Fructose-bisphosphate aldolase C (ALDOC) in Macaca fascicularis

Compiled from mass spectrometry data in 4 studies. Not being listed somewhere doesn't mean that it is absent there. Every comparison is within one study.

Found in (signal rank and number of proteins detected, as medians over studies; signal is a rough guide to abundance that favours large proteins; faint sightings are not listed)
- spinal cord; #32 of 5200 (1 study)
- cerebral cortex; #38 of 5300 (1 study)
- sperm; #240 of 1500 (1 study)
- cerebrospinal fluid; #220 of 640 (1 study)

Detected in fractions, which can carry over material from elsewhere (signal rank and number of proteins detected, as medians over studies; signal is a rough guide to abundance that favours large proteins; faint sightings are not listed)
- cerebral cortex, synaptosomes; #23 of 7900 (1 study)